Ribosome biogenesis GTPase A (SAUSA300_1136) in Staphylococcus aureus

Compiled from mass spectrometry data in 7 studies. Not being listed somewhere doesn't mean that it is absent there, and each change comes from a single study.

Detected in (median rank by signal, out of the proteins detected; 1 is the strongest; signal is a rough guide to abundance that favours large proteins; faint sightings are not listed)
  cultured cells [rank 640 of 1400 (7 studies, 220 to 800)]

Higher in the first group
  Staphylococcus aureus JE2 (MRSA) cultures grown on agar | growth on bovine serum vs growth on BHI | 1.9x (n=5)
  Staphylococcus aureus JE2 (MRSA) cultures grown on agar | growth in milk vs growth on BHI | 1.7x (n=5)

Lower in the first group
  secreted proteins from Staphylococcus aureus USA300 LAC cultures grown in TSB | 6 h vs 3 h of growth | 2.5x (n=4)